Methanococcus maripaludis Rhodopsin-like GPCR superfamily:Beta-lactamase-like (MMP0431)

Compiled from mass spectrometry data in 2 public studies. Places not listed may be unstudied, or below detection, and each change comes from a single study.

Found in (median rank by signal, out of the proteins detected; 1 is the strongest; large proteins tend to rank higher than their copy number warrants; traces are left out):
* cultured cells [#450 of 1200 (2 studies, 440 to 460)]
* cultured cells (Methanococcus maripaludis with Desulfovibrio vulgaris) [#1600 of 3000 (1 study)]

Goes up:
* HR2 coculture sample 300 vs ancestral coculture — syntrophic coculture of Methanococcus maripaludis and Desulfovibrio vulgaris — 1.8× (n=5)